# Hydrolase beta-lactamase-like (CD630_27420) in Clostridioides difficile

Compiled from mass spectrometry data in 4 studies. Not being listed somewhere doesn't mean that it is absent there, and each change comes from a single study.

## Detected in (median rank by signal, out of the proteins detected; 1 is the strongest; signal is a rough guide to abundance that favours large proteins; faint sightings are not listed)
cultured cells [no. 320 of 1600 (3 studies, 240 to 680)]
cultured cells (Clostridioides difficile with Agathobacter rectalis) [no. 400 of 1700 (1 study)]

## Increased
co-culture with Agathobacter rectalis vs mono-culture [Clostridioides difficile 630 grown anaerobically in mGAM medium]: 2-fold (n=4)

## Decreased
spores vs vegetative cells [spores of Clostridioides difficile 630 vs vegetative cells of Clostridioides difficile 630 grown in culture]: 1.8-fold (n=3)